Homo sapiens Serine/threonine-protein phosphatase 4 catalytic subunit (PPP4C) (entries 1 to 230 of 691)

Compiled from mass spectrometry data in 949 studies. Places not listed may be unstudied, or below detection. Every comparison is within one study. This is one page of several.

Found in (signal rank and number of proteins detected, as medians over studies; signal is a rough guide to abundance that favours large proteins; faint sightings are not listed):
* lymphoma cell lines — no. 830 of 9100 (1 study)
* H1688 cells — no. 440 of 2200 (1 study)
* SK-MEL-2 cells — no. 880 of 6600 (1 study)
* mammary xenograft tumor (Homo sapiens with Mus musculus) — no. 1100 of 8100 (1 study)
* OCI cells — no. 680 of 2900 (1 study)
* pluripotent stem cells — no. 970 of 5600 (1 study)
* OV81.2 cells — no. 1100 of 7200 (1 study)
* NCI-H660 cells — no. 1300 of 9500 (1 study)
* A2780 cells — no. 1200 of 7300 (3 studies, 1200 to 1700)
* HEK293A cells — no. 960 of 4400 (1 study)
* iPSC-derived cardiomyocytes — no. 1100 of 6000 (7 studies, 730 to 2800)
* H1299 cells — no. 1300 of 7300 (3 studies, 1100 to 1300)
* SUP-T1 cells — no. 770 of 2700 (2 studies, 320 to 1200)
* low-grade serous ovarian cancer cells — no. 870 of 3400 (1 study)
* NIH:OVCAR-3 cells — no. 1100 of 4900 (1 study)
* temporal lobe — no. 940 of 3800 (1 study)
* CaOV3 cells — no. 1100 of 5000 (1 study)
* MFM223 and MDA-MB-231 cells — no. 1300 of 6900 (1 study)
* BEAS-2B cells — no. 1200 of 5200 (2 studies, 1100 to 1300)
* EA.hy926 cells — no. 1500 of 7900 (2 studies, 1300 to 1700)
* LM3 cells — no. 1200 of 5300 (1 study)
* MD55A3 cells — no. 1500 of 7700 (1 study)
* iPSC-derived cardiomyocyte differentiation culture — no. 1200 of 4400 (1 study)
* DU145 cells — no. 1400 of 6200 (2 studies)
* IGROV1 cells — no. 1300 of 5200 (1 study)
* H441 cells — no. 1600 of 7600 (3 studies, 1400 to 1900)
* HMy2.C1R cells — no. 1600 of 7700 (1 study)
* iPSC-derived neural stem cells (Homo sapiens with Zika virus) — no. 710 of 1500 (1 study)
* HL-60 cells — no. 1300 of 4600 (6 studies, 760 to 3000)
* 1321N1 cells — no. 1900 of 11000 (1 study)
* LP-1 cells — no. 1700 of 8100 (1 study)
* SCaBER cells — no. 1400 of 5400 (1 study)
* SNU-387 cells — no. 1500 of 6300 (2 studies, 1100 to 1800)
* trophectoderm-like cells — no. 1800 of 8600 (1 study)
* CHLA-266 cells — no. 1000 of 2700 (1 study)
* Flp-In T-REx 293 cells — no. 1800 of 8300 (1 study)
* ES-2 cells — no. 1300 of 4800 (1 study)
* parietal cortex — no. 1200 of 3700 (1 study)
* WaGa cells (Homo sapiens with Merkel cell polyomavirus) — no. 1300 of 4200 (1 study)
* leukemic stem/progenitor cells — no. 1700 of 7800 (1 study)
* hTERT RPE-1 cells — no. 1700 of 7100 (3 studies, 1200 to 4300)
* LS174T cells — no. 1400 of 4700 (2 studies, 990 to 1700)
* dentate gyrus — no. 1400 of 4900 (1 study)
* iPSC-derived neural stem cells (Homo sapiens with Dengue virus) — no. 760 of 1500 (1 study)
* NT2-D1 cells — no. 1400 of 4800 (1 study)
* H460 cells — no. 1600 of 6500 (1 study)
* OPM-2 cells — no. 1800 of 8100 (1 study)
* iPSC-derived macrophages — no. 1700 of 7200 (2 studies, 1600 to 1800)
* thymus — no. 1100 of 3100 (1 study)
* neural progenitor cells — no. 1400 of 4700 (4 studies, 920 to 5300)
* MCF7-TR cells — no. 1100 of 3100 (1 study)
* mobilized peripheral blood CD34+ cells — no. 1800 of 8300 (1 study)
* LUHMES cells — no. 1400 of 4700 (2 studies, 1300 to 1500)
* iPSC-derived neural stem cells — no. 780 of 1500 (1 study)
* lung adenocarcinoma cells — no. 1700 of 7100 (2 studies)
* COR-L24 cells — no. 1900 of 8500 (1 study)
* Flp-In 293 cells — no. 1800 of 7700 (1 study)
* HK-2 cells — no. 1400 of 4600 (2 studies, 1200 to 1600)
* OVCAR-3 cells — no. 1900 of 8700 (2 studies, 1500 to 2300)
* AC16 cells — no. 1700 of 6500 (2 studies, 1200 to 2200)
* KBM-7 cells — no. 1800 of 7500 (1 study)
* BE(2)-C cells — no. 1500 of 5400 (2 studies, 1100 to 1900)
* KM12 cells — no. 1700 of 6700 (1 study)
* iPSC-derived midbrain progenitor cells — no. 1700 of 6700 (1 study)
* organotypic epidermis — no. 1700 of 6700 (1 study)
* T-REx-293 cells — no. 1800 of 7100 (2 studies, 1700 to 1800)
* neural stem cells — no. 1900 of 8400 (2 studies, 1800 to 2100)
* LX-2 cells — no. 1800 of 7300 (2 studies, 1500 to 2200)
* brain endothelial cells — no. 2000 of 8500 (1 study)
* CD8+ CAR-T cells — no. 1700 of 6400 (1 study)
* cultured breast cell line — no. 1800 of 6900 (1 study)
* NLF cells — no. 1300 of 3600 (1 study)
* aortic endothelial cells — no. 2000 of 8600 (1 study)
* induced pluripotent stem cells — no. 1900 of 7500 (16 studies, middle half 1600 to 2300)
* MOLM-13 cells — no. 1500 of 4800 (4 studies, 1500 to 3000)
* SaOS-2 cells — no. 1600 of 5400 (2 studies, 920 to 2300)
* iPSC-derived midbrain dopaminergic neurons — no. 1800 of 6800 (2 studies, 1000 to 2600)
* articular chondrocytes — no. 1900 of 7200 (1 study)
* hepatic progenitor cells — no. 1300 of 3400 (1 study)
* lung microvascular endothelial cells — no. 1500 of 4600 (1 study)
* TEX cells — no. 1800 of 6800 (1 study)
* HD-MB03 cells — no. 1500 of 4300 (2 studies, 1200 to 1700)
* neuroepithelial stem cells — no. 1300 of 3200 (1 study)
* cardiac endothelial cells — no. 2100 of 8400 (1 study)
* ChiPS4 cells — no. 1400 of 3900 (1 study)
* naive pluripotent stem cells — no. 1500 of 4300 (1 study)
* iPSC-derived endothelial cells — no. 1800 of 6700 (1 study)
* SK-MEL-147 cells — no. 2000 of 8000 (1 study)
* BLM cells — no. 2000 of 7700 (1 study)
* Patu-T cells — no. 1200 of 2800 (1 study)
* HEK293 Flp-In cells — no. 2100 of 8400 (1 study)
* BT-474 cells — no. 1700 of 5800 (4 studies, 1300 to 3400)
* DKFZ-BT40 cells — no. 1700 of 5600 (1 study)
* blastocyst — no. 1700 of 5800 (1 study)
* trophoblast stem cells — no. 1700 of 5200 (2 studies, 1600 to 1700)
* pancreas — no. 1800 of 6300 (2 studies)
* LS180 cells — no. 2400 of 11000 (1 study)
* lung endothelial cells — no. 2100 of 8500 (1 study)
* QBI-293 cells — no. 1900 of 7000 (1 study)
* iPS cells — no. 1400 of 3800 (4 studies, 1300 to 2500)
* A375R cells — no. 1700 of 5600 (1 study)
* keratinocytes — no. 1500 of 4100 (4 studies, 990 to 1900)
* ventricular zone — no. 1200 of 2600 (1 study)
* NCI-H2030 cells — no. 1700 of 5600 (2 studies)
* HAP1 cells — no. 2000 of 7100 (11 studies, middle half 1700 to 2100)
* HEK293T cells — no. 1700 of 5600 (36 studies, middle half 1300 to 2500)
* blood outgrowth endothelial cells — no. 2100 of 8300 (1 study)
* JHOC-5 cells — no. 1900 of 6900 (2 studies, 1600 to 2300)
* differentiated neurons — no. 1300 of 3200 (1 study)
* mature monocyte-derived dendritic cells — no. 1400 of 3800 (1 study)
* SU.86.86 cells — no. 2100 of 7900 (1 study)
* HEK293 cells — no. 1800 of 6000 (45 studies, middle half 1500 to 2400)
* prostate cancer cells — no. 2200 of 8400 (2 studies, 1700 to 2600)
* SK-OV-3 cells — no. 1600 of 4800 (3 studies, 1200 to 2200)
* U251 cells — no. 1700 of 5400 (3 studies, 1700 to 2500)
* SK-MEL-239 cells — no. 1600 of 4700 (1 study)
* 143B cells — no. 1600 of 4500 (1 study)
* liver endothelial cells — no. 2200 of 8400 (1 study)
* hepatocyte-like cells — no. 1400 of 3300 (1 study)
* patient-derived tumoroids — no. 1900 of 6600 (1 study)
* GAMG cells — no. 2000 of 7000 (2 studies, 1900 to 2100)
* KM12SM cells — no. 1900 of 6700 (1 study)
* MIA PaCa-2 cells — no. 1900 of 6100 (9 studies, middle half 1400 to 2600)
* A431/CCKBR cells — no. 1400 of 3500 (1 study)
* DLD-1 cells — no. 1600 of 4600 (7 studies, 1500 to 2300)
* colorectal tumor — no. 2100 of 8000 (2 studies, 2000 to 2300)
* hCMEC/D3 cells — no. 1800 of 5500 (2 studies, 1300 to 2200)
* U-87 MG cells — no. 2100 of 7900 (2 studies, 1900 to 2400)
* A549 cells (Homo sapiens with Influenza B virus) — no. 1800 of 5300 (1 study)
* SW480 cells — no. 2000 of 6900 (7 studies, 1200 to 2700)
* dental pulp stem cells — no. 1600 of 4400 (1 study)
* H9 embryonic stem cells — no. 1600 of 4600 (1 study)
* brain microvascular endothelial cells — no. 1700 of 4900 (5 studies, 1500 to 1800)
* HCCLM3 cells — no. 1800 of 5800 (1 study)
* LPS141 cells — no. 2000 of 6600 (1 study)
* placenta barrier model — no. 2000 of 7000 (1 study)
* C-33 A cells — no. 900 of 1400 (1 study)
* breast tumor — no. 1600 of 4500 (4 studies, 1200 to 3800)
* sperm — no. 1600 of 4500 (6 studies, 1100 to 1900)
* A431 cells — no. 1900 of 6200 (4 studies, 1500 to 2500)
* KARPAS-45 cells — no. 1400 of 3400 (1 study)
* IMR-90 cells — no. 2100 of 7500 (1 study)
* SK-N-BE(2)-C cells — no. 1700 of 4700 (1 study)
* medulloblastoma — no. 2100 of 7700 (2 studies, 1900 to 2300)
* ovary — no. 1500 of 3600 (2 studies, 1200 to 1700)
* HepG2 cells — no. 2000 of 6400 (18 studies, middle half 1700 to 2400)
* peripheral blood AML blasts — no. 1800 of 5500 (1 study)
* kidney endothelial cells — no. 2300 of 8500 (1 study)
* colorectal adenoma — no. 1800 of 5200 (2 studies, 1500 to 2000)
* K562 cells — no. 1900 of 6000 (22 studies, middle half 1500 to 2600)
* T24 cells — no. 2000 of 6400 (2 studies, 1800 to 2100)
* T47D cells — no. 1700 of 4800 (7 studies, 1300 to 3500)
* HUVEC-CS cells — no. 1900 of 5900 (1 study)
* HCC1937 cells — no. 1600 of 4100 (1 study)
* N/TERT keratinocytes — no. 1700 of 4700 (1 study)
* skin organoid epidermis — no. 2100 of 7100 (1 study)
* mammary epithelial and breast cancer cell lines — no. 1600 of 4300 (1 study)
* HUVEC — no. 2000 of 6500 (5 studies, 1900 to 2800)
* NCI-H1650 cells — no. 1400 of 3300 (1 study)
* PeTa cells — no. 1500 of 3700 (1 study)
* monocyte-derived mature dendritic cells — no. 1600 of 3900 (1 study)
* RT-112 cells — no. 1300 of 2600 (2 studies, 1100 to 1400)
* honeycomb cyst airway — no. 1500 of 3500 (1 study)
* LOUCY cells — no. 1500 of 3600 (1 study)
* alveolar type 2 epithelial cells — no. 1300 of 2600 (1 study)
* CD4+ CAR-T cells — no. 1800 of 5100 (1 study)
* A549-ACE2 cells (Homo sapiens with Severe acute respiratory syndrome-related coronavirus) — no. 1900 of 5700 (1 study)
* hematopoietic stem cells — no. 1500 of 3500 (1 study)
* OVSAHO cells — no. 1800 of 5000 (1 study)
* A375 cells — no. 2000 of 6100 (11 studies, middle half 1600 to 2200)
* HPAF-II cells — no. 1800 of 4900 (1 study)
* EGI-1 cells — no. 1900 of 5800 (1 study)
* RKO cells — no. 1900 of 5900 (7 studies, 1400 to 3300)
* T cells — no. 1600 of 4000 (5 studies, 990 to 1800)
* PC-3 cells — no. 2000 of 6400 (9 studies, middle half 1700 to 2400)
* pancreatic islets — no. 2100 of 6900 (1 study)
* endothelial colony forming cells — no. 2300 of 8300 (1 study)
* SH-SY5Y cells — no. 2200 of 7300 (14 studies, middle half 1800 to 2700)
* THP-1 cells — no. 1800 of 5100 (15 studies, middle half 1300 to 2600)
* HCT116 cells — no. 1900 of 5600 (28 studies, middle half 1600 to 2800)
* H292 cells — no. 1000 of 1700 (1 study)
* Jurkat cells — no. 2000 of 6300 (16 studies, middle half 1600 to 2400)
* cholangiocytes — no. 2200 of 7500 (1 study)
* A549-ACE2 cells — no. 1900 of 5700 (3 studies, 1900 to 2900)
* A673 cells — no. 2000 of 5900 (2 studies, 1300 to 2700)
* MCF10A cells — no. 2100 of 6800 (6 studies, 1900 to 3500)
* DKFZ-BT66 cells — no. 2000 of 5700 (1 study)
* microglia — no. 2200 of 7200 (1 study)
* A549 cells (Homo sapiens with Influenza A virus) — no. 2200 of 7100 (4 studies, 1600 to 2600)
* germinal vesicle oocytes — no. 2000 of 6000 (1 study)
* LN-18 cells — no. 1200 of 2300 (1 study)
* IMR-32 cells — no. 1500 of 3200 (1 study)
* medulloblastoma tumor — no. 2400 of 8300 (1 study)
* dermal fibroblasts — no. 2000 of 5800 (7 studies, 1800 to 4200)
* TT cells — no. 2400 of 8100 (1 study)
* HPB-ALL cells — no. 1500 of 3200 (1 study)
* HBEC3-KT cells — no. 1800 of 4600 (1 study)
* HPNE cells — no. 1800 of 4900 (1 study)
* AGS cells — no. 1900 of 5300 (3 studies, 840 to 2200)
* AML blasts — no. 2000 of 5800 (2 studies, 1500 to 2500)
* Huh7 cells — no. 2300 of 7400 (8 studies, middle half 1800 to 2800)
* NCI-H292 cells — no. 2000 of 6000 (1 study)
* choroid plexus organoids — no. 2100 of 6300 (1 study)
* OECM-1 cells — no. 2200 of 6700 (1 study)
* ALL-SIL cells — no. 1500 of 3300 (1 study)
* MO3.13 cells — no. 1300 of 2400 (2 studies, 780 to 1800)
* MCF-7 cells — no. 1800 of 4600 (28 studies, middle half 1500 to 2400)
* cultured cancer cells — no. 2400 of 8300 (1 study)
* 2-cell embryo — no. 2100 of 6100 (1 study)
* PEER cells — no. 1600 of 3400 (1 study)
* gingival crevicular fluid (Homo sapiens with microbial community) — no. 1300 of 2500 (1 study)
* SW48 cells — no. 1600 of 3400 (1 study)
* CD8+ T cells — no. 1400 of 2900 (1 study)
* SW620 cells — no. 2200 of 6700 (4 studies, 2100 to 3000)
* NBL-S cells — no. 1700 of 3900 (1 study)
* memory T cells — no. 2000 of 5500 (1 study)
* liver metastasis — no. 2300 of 7000 (1 study)
* U2OS cells — no. 1900 of 5200 (18 studies, middle half 1600 to 2500)
* peripheral blood leukemia cells — no. 2000 of 5600 (3 studies, 1800 to 2100)
* CCRF-CEM cells — no. 1600 of 3600 (1 study)
* blood neutrophils — no. 1700 of 4000 (7 studies, 1300 to 2100)
* HaCaT cells — no. 2600 of 9000 (2 studies, 2400 to 2700)
* melanoma — no. 2300 of 7300 (3 studies, 1500 to 3400)
* SCC13 cells — no. 1800 of 4400 (1 study)
* jejunal enteroids — no. 2200 of 6700 (1 study)
* epithelial cells — no. 1500 of 2900 (1 study)
* jejunal enterocytes — no. 2100 of 6200 (1 study)
* LN-229 cells — no. 1500 of 2900 (1 study)
* KURAMOCHI cells — no. 2000 of 5100 (1 study)
* AsPC-1 cells — no. 2000 of 5300 (2 studies, 1500 to 2500)